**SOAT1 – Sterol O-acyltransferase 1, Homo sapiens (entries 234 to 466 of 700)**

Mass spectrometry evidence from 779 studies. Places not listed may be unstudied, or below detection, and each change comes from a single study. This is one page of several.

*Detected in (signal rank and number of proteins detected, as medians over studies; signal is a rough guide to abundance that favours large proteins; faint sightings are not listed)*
MO3.13 cells  rank 1900 of 3200 (1 study)
skin fibroblasts  rank 2300 of 4500 (6 studies, 1400 to 3800)
Tig120 fibroblasts  rank 2000 of 3500 (1 study)
HFF cells infected with parasites (Toxoplasma gondii with Homo sapiens)  rank 2200 of 4000 (1 study)
HCCLM3 cells  rank 2600 of 5800 (1 study)
urothelial tumoroids  rank 2100 of 3800 (1 study)
HEK293T cells  rank 2600 of 5700 (32 studies, middle half 1900 to 3000)
myotubes  rank 2400 of 4800 (1 study)
SK-N-SH cells (Homo sapiens with Japanese encephalitis virus)  rank 2000 of 3200 (1 study)
OCI-Ly1 cells  rank 3100 of 7900 (1 study)
bronchial epithelial cells (Homo sapiens with Severe acute respiratory syndrome-related coronavirus)  rank 2600 of 5400 (1 study)
GSC456 glioblastoma stem cells  rank 2900 of 7000 (1 study)
peripheral blood mononuclear cells  rank 2800 of 6300 (3 studies, 2200 to 2800)
NB4 cells  rank 2200 of 3800 (1 study)
MOLM-13 cells  rank 2700 of 5800 (3 studies, 2100 to 4000)
KBM-7 cells  rank 3100 of 7500 (1 study)
H226 cells  rank 2000 of 3100 (1 study)
HFFF-TERT fibroblasts  rank 2900 of 6900 (2 studies, 2700 to 3100)
diffuse intrinsic pontine glioma cells  rank 2300 of 4100 (1 study)
T47D cells  rank 2400 of 4600 (4 studies, 850 to 4100)
HFFF-TERT fibroblasts (Homo sapiens with Vaccinia virus)  rank 3000 of 6900 (2 studies, 2800 to 3100)
A549-ACE2 cells (Homo sapiens with Severe acute respiratory syndrome coronavirus 2)  rank 2700 of 5700 (3 studies, 1700 to 4200)
HCC1937 cells  rank 2300 of 4100 (1 study)
LNCaP cells  rank 2800 of 6300 (5 studies, 1400 to 4800)
SNU-C5 cells (Homo sapiens with Escherichia coli)  rank 3400 of 9100 (1 study)
A549-ACE2 cells  rank 2700 of 5700 (3 studies, 1700 to 4200)
brain endothelial cells  rank 3300 of 8500 (1 study)
DLD-1 cells  rank 3500 of 9300 (2 studies, 2000 to 5000)
HGEK-16 gingival keratinocytes (Homo sapiens with Aggregatibacter actinomycetemcomitans)  rank 2100 of 3300 (1 study)
A549 cells (Homo sapiens with Influenza B virus)  rank 2700 of 5300 (1 study)
HFF-1 cells (Homo sapiens with Monkeypox virus)  rank 2000 of 3000 (1 study)
HUVEC  rank 2900 of 6500 (5 studies, 2500 to 4300)
Patu-T cells  rank 1900 of 2800 (1 study)
CD4+CCR6+ T cells  rank 2600 of 5000 (1 study)
articular chondrocytes  rank 3100 of 7200 (1 study)
dental pulp stem cells  rank 2400 of 4400 (1 study)
neural stem cells  rank 3300 of 8400 (2 studies, 3100 to 3600)
Caco-2 cells (Homo sapiens with Severe acute respiratory syndrome coronavirus 2)  rank 2600 of 4900 (3 studies, 2100 to 3100)
MFM223 and MDA-MB-231 cells  rank 3100 of 6900 (1 study)
naive pluripotent stem cells  rank 2400 of 4300 (1 study)
NBL-S cells  rank 2300 of 3900 (1 study)
cholangiocytes  rank 3200 of 7500 (1 study)
HEK293 cells  rank 3000 of 6800 (34 studies, middle half 2000 to 4000)
fibroblasts  rank 2800 of 5700 (6 studies, 1100 to 4600)
HGEK-16 gingival keratinocytes (Homo sapiens with Aggregatibacter aphrophilus)  rank 2100 of 3300 (1 study)
QBI-293 cells  rank 3100 of 7000 (1 study)
induced hepatocytes  rank 2800 of 5900 (1 study)
SiHa cells (Homo sapiens with Human papillomavirus type 16)  rank 2300 of 3900 (1 study)
stem cell-derived cerebral organoids  rank 2800 of 5600 (1 study)
SNU-C5 cells  rank 3300 of 8000 (1 study)
osteoblasts  rank 3100 of 7100 (1 study)
acute myeloid leukemia cells  rank 2400 of 4300 (1 study)
CD4+ CAR-T cells  rank 2700 of 5100 (1 study)
Ramos cells  rank 3000 of 6600 (3 studies, 1600 to 4300)
A1847 cells  rank 2500 of 4400 (1 study)
SK-N-BE(2) cells (Homo sapiens with Human alphaherpesvirus 3)  rank 2800 of 5600 (1 study)
giant cell tumor of bone cells  rank 3100 of 7000 (1 study)
JeKo-1 cells  rank 2800 of 5500 (1 study)
A549 cells  rank 3000 of 6500 (23 studies, middle half 2300 to 3300)
MDA-MB-468 cells  rank 3000 of 6200 (4 studies, 2500 to 4700)
bone marrow mesenchymal stem cells  rank 3200 of 7100 (1 study)
pancreatic stroma  rank 2800 of 5300 (1 study)
UPMD2 cells  rank 2100 of 3200 (1 study)
bronchial epithelial cells  rank 2600 of 4600 (2 studies, 2400 to 2700)
lung endothelial cells  rank 3500 of 8500 (1 study)
meibomian gland carcinoma cells  rank 2300 of 3800 (1 study)
pancreatic islets  rank 3200 of 6900 (1 study)
kidney  rank 2200 of 3200 (1 study)
C-28/I2 cells  rank 2400 of 3800 (1 study)
A549 cells (Homo sapiens with Human adenovirus C serotype 5)  rank 2900 of 5600 (1 study)
AML blasts  rank 2900 of 5800 (2 studies, 2900 to 3000)
ovarian tumor  rank 3400 of 7700 (2 studies, 2900 to 3900)
HGEK-16 gingival keratinocytes (Homo sapiens with Aggregatibacter aphrophilus with Aggregatibacter actinomycetemcomitans)  rank 2200 of 3300 (1 study)
K562 cells  rank 3200 of 7000 (15 studies, middle half 2300 to 3800)
HPNE cells  rank 2700 of 4900 (1 study)
embryoid bodies  rank 3700 of 9000 (1 study)
cardiac endothelial cells  rank 3600 of 8400 (1 study)
MRC-5 cells (Homo sapiens with Simian adenovirus Y25 with Severe acute respiratory syndrome coronavirus 2)  rank 3000 of 5900 (1 study)
HCT116 cells  rank 3200 of 6700 (17 studies, middle half 2600 to 3700)
PNT1A cells  rank 2900 of 5300 (1 study)
A549 cells (Homo sapiens with Severe acute respiratory syndrome coronavirus 2)  rank 2700 of 4500 (3 studies, 1800 to 2800)
MDA-MB-415 cells  rank 2500 of 4000 (1 study)
BT-549 cells  rank 3400 of 7200 (2 studies, 3200 to 3500)
NT2-D1 cells  rank 2800 of 5000 (1 study)
SCC61 cells  rank 2300 of 3300 (1 study)
SW620 cells  rank 3300 of 6800 (3 studies, 3000 to 4700)
MCF10A cells  rank 3400 of 7200 (5 studies, 2000 to 4900)
THP-1 macrophages  rank 3000 of 5500 (5 studies, 1600 to 4300)
K029A cells  rank 3300 of 6600 (1 study)
A549 cells (Homo sapiens with Simian adenovirus Y25 with Severe acute respiratory syndrome coronavirus 2)  rank 3200 of 6400 (1 study)
HaCaT cells  rank 3700 of 8400 (3 studies, 3400 to 3900)
NCI-H292 cells  rank 3100 of 6000 (1 study)
foreskin fibroblasts  rank 2900 of 5100 (2 studies, 1700 to 4000)
skin  rank 2800 of 4700 (3 studies, 1600 to 3000)
liver  rank 2700 of 4600 (3 studies, 1700 to 2900)
A549 cells (Homo sapiens with Influenza A virus)  rank 3400 of 7100 (4 studies, 2200 to 5400)
SK-N-BE(2) cells  rank 3000 of 5600 (1 study)
SW480 cells  rank 3500 of 7400 (6 studies, 3200 to 4700)
NCI-H2030 cells  rank 3000 of 5600 (2 studies, 1800 to 4300)
SK-N-BE(2)-C cells  rank 2800 of 4700 (1 study)
HEK293A cells  rank 2700 of 4400 (1 study)
iPSC-derived cardiomyocytes  rank 3800 of 8600 (2 studies, 1700 to 5800)
pancreas  rank 3200 of 6300 (2 studies, 2600 to 3900)
renal proximal tubular epithelial cells (Homo sapiens with BK polyomavirus)  rank 3500 of 7500 (1 study)
fibroblasts (Homo sapiens with Human betaherpesvirus 5)  rank 3400 of 6900 (1 study)
brain microvascular endothelial cells  rank 3000 of 5300 (3 studies, 2400 to 3000)
skeletal muscle myotubes  rank 2400 of 3600 (1 study)
NLF cells  rank 2500 of 3600 (1 study)
HL-60 cells  rank 2600 of 3800 (1 study)
cervical squamous cell carcinoma cells  rank 3300 of 6300 (1 study)
placenta barrier model  rank 3500 of 7000 (1 study)
renal proximal tubular epithelial cells  rank 3600 of 7500 (1 study)
pancreatic duct-like organoids  rank 3000 of 5200 (2 studies, 2500 to 3500)
U937 cells  rank 2900 of 4900 (5 studies, 1800 to 4300)
CD34+ hematopoietic stem/progenitor cells  rank 3500 of 7000 (1 study)
OCI-AML3 cells  rank 3000 of 5100 (2 studies, 2100 to 3900)
BT-474 cells  rank 3700 of 7700 (2 studies, 3500 to 3900)
neutrophils  rank 3000 of 5000 (1 study)
Huh1 cells  rank 3200 of 5900 (2 studies, 2600 to 3900)
HFFF2 cells (Homo sapiens with Human betaherpesvirus 5)  rank 3500 of 6800 (1 study)
MCF7 cells  rank 3700 of 7600 (10 studies, middle half 3500 to 4400)
DKFZ-BT66 cells  rank 3200 of 5700 (1 study)
dermal lymphatic endothelial cells  rank 2900 of 4600 (1 study)
HFFF-TERT fibroblasts (Homo sapiens with human cytomegalovirus)  rank 3200 of 5800 (1 study)
RC-K8 cells  rank 3800 of 7800 (1 study)
endothelial colony forming cells  rank 3900 of 8300 (1 study)
coronary artery smooth muscle cells  rank 2700 of 4000 (1 study)
HepAD38 cells  rank 2800 of 4400 (1 study)
neuroblastoma cells  rank 2700 of 3800 (1 study)
pancreatic tumor  rank 3900 of 8200 (2 studies, 2900 to 4900)
SH-SY5Y cells  rank 3700 of 7500 (10 studies, middle half 3400 to 4000)
gingival fibroblasts (Homo sapiens with Human alphaherpesvirus 1)  rank 3100 of 5200 (1 study)
pancreatic neuroendocrine neoplasm  rank 3600 of 7000 (1 study)
OCI-AML5 cells  rank 3300 of 5900 (1 study)
melanoma  rank 3700 of 7300 (3 studies, 2900 to 4600)
NCI-H660 cells  rank 4300 of 9500 (1 study)
AsPC-1 cells  rank 3600 of 6700 (1 study)
dermal microvascular endothelial cells  rank 3600 of 6700 (2 studies)
HEL cells  rank 3300 of 5500 (1 study)
lung  rank 4100 of 8800 (3 studies, 2700 to 4500)
trophoblast stem cells  rank 3200 of 5200 (2 studies, 2900 to 3500)
BE(2)-C cells  rank 3800 of 7400 (1 study)
blood outgrowth endothelial cells  rank 4100 of 8300 (1 study)
neural progenitor cells  rank 3800 of 7300 (3 studies, 1900 to 4300)
Hep3B2.1-7 cells  rank 3600 of 6600 (1 study)
endothelial cells  rank 2900 of 4300 (1 study)
aortic endothelial cells  rank 4200 of 8600 (1 study)
exocrine pancreas parenchyma  rank 3500 of 5900 (1 study)
MM.1S cells  rank 3400 of 5600 (6 studies, 1800 to 4600)
peripheral blood leukemia cells  rank 3400 of 5600 (1 study)
sperm  rank 3800 of 6800 (2 studies, 3500 to 4100)
lung tumor  rank 3400 of 5700 (4 studies, 2100 to 4700)
PL-21 cells  rank 3500 of 5700 (1 study)
THP-1 cells (Homo sapiens with Semliki Forest virus)  rank 3200 of 4900 (1 study)
Huh7 xenograft tumor (Homo sapiens with Mus musculus)  rank 3100 of 4400 (1 study)
prostate cancer organoids  rank 3900 of 7100 (1 study)
tonsil  rank 3300 of 5000 (1 study)
BT40 cells  rank 3100 of 4600 (1 study)
SK-BR-3 cells  rank 3500 of 5600 (1 study)
liver endothelial cells  rank 4300 of 8400 (1 study)
naive T cells  rank 3400 of 5400 (1 study)
cancer cell lines  rank 3900 of 6900 (2 studies, 3400 to 4300)
tumor  rank 3700 of 6200 (1 study)
U251 cells  rank 3400 of 5400 (1 study)
SD-1 cells  rank 3500 of 5700 (1 study)
PC-3 cells  rank 3600 of 6000 (8 studies, middle half 2600 to 4200)
umbilical vein endothelial cells  rank 3400 of 5200 (3 studies, 1400 to 3800)
MOLT-4 cells  rank 3700 of 6100 (1 study)
embryonic stem cells  rank 4600 of 9300 (2 studies, 4400 to 4700)
THP-1 cells  rank 3700 of 6000 (5 studies, 1400 to 4200)
HFFF2 cells  rank 3900 of 6700 (1 study)
craniopharyngioma  rank 3500 of 5300 (1 study)
pericytes  rank 3900 of 6500 (1 study)
KG-1a cells  rank 3700 of 6000 (1 study)
lentoid bodies  rank 4500 of 8700 (1 study)
iPSC-derived astrocytes (Homo sapiens with JC polyomavirus)  rank 4200 of 7600 (1 study)
ovarian clear cell carcinoma cells  rank 3800 of 6100 (1 study)
LNCaP AI cells  rank 4000 of 6700 (1 study)
Flp-In 293 cells  rank 4300 of 7700 (1 study)
pleura  rank 3600 of 5500 (1 study)
low-grade serous ovarian carcinoma cell lines  rank 3600 of 5500 (1 study)
iPSC-derived myoblasts  rank 3700 of 5700 (1 study)
colorectal tumor  rank 4900 of 10000 (1 study)
EOL-1 cells  rank 3800 of 5900 (1 study)
HaCaT cells (Homo sapiens with Human alphaherpesvirus 1)  rank 3800 of 5800 (1 study)
SNU-423 cells  rank 4000 of 6600 (1 study)
LS174T cells  rank 3800 of 6000 (1 study)
luminal progenitor cells  rank 3800 of 5800 (1 study)
COR-L24 cells  rank 4600 of 8500 (1 study)
Ewing sarcoma xenograft tumors (Homo sapiens with Mus musculus)  rank 3700 of 5600 (1 study)
lymphoma cell lines  rank 4800 of 9100 (1 study)
synovial fibroblasts  rank 3900 of 6000 (1 study)
pelvis  rank 3700 of 5400 (1 study)
tumor pericytes  rank 3800 of 5600 (1 study)
iPSC-derived retinal pigment epithelium  rank 4400 of 7600 (1 study)
memory T cells  rank 3800 of 5500 (1 study)
RS4;11 cells  rank 3900 of 5800 (1 study)
DKFZ-BT40 cells  rank 3800 of 5600 (1 study)
THP-1 macrophages (Homo sapiens with Vaccinia virus)  rank 4400 of 7200 (1 study)
organotypic epidermis  rank 4200 of 6700 (1 study)
double-positive cells  rank 3900 of 5800 (1 study)
bone marrow plasma cells  rank 4000 of 5900 (1 study)
SKM-1 cells  rank 4000 of 6000 (1 study)
telencephalic organoids  rank 4000 of 5900 (1 study)
fibroblasts (Homo sapiens with Murine respirovirus)  rank 4500 of 7300 (1 study)
SIG-M5 cells  rank 4000 of 5800 (1 study)
colorectal cancer organoids  rank 4300 of 6400 (1 study)
OECM-1 cells  rank 4300 of 6700 (1 study)
GP2d cells  rank 4200 of 6200 (1 study)
HEL92.1.7 cells  rank 4100 of 5800 (1 study)
pericytes (Homo sapiens with Severe acute respiratory syndrome coronavirus 2)  rank 4300 of 6500 (1 study)
pericytes (Homo sapiens with Human immunodeficiency virus 1 with Severe acute respiratory syndrome coronavirus 2)  rank 4300 of 6500 (1 study)
NALM-6 cells  rank 4800 of 8100 (1 study)
D283 Med cells  rank 5300 of 9600 (1 study)
TEX cells  rank 4500 of 6800 (1 study)
leukemic stem/progenitor cells  rank 4900 of 7800 (1 study)
Merkel cell carcinoma xenograft tumor (Homo sapiens with Mus musculus)  rank 5700 of 11000 (1 study)
patient-derived tumoroids  rank 4500 of 6600 (1 study)
mobilized peripheral blood CD34+ cells  rank 5000 of 8300 (1 study)
synovial membrane  rank 4700 of 7000 (1 study)
KM12 cells  rank 4600 of 6700 (1 study)
iPSC-derived neuronal cells  rank 4900 of 7600 (1 study)
A549-hACE2 cells  rank 4600 of 6700 (1 study)
HT-29 cells  rank 5400 of 9100 (3 studies, 2900 to 6000)
EBC-1 cells  rank 4800 of 7100 (1 study)
induced pluripotent stem cells  rank 5100 of 7900 (3 studies, 5000 to 5200)
MCF7 and T47D cells  rank 5100 of 7400 (1 study)
MEG-01 cells  rank 5100 of 7400 (1 study)
mammary xenograft tumor (Homo sapiens with Mus musculus)  rank 5700 of 8100 (1 study)
LS180 cells  rank 7100 of 11000 (1 study)

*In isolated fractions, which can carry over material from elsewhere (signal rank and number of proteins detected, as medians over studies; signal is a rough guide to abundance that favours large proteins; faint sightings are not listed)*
lung adenocarcinoma cell lines, membranes  rank 120 of 2200 (1 study)
SHEP21N cells, membranes  rank 160 of 3200 (1 study)
myoblasts, membranes  rank 310 of 3000 (1 study)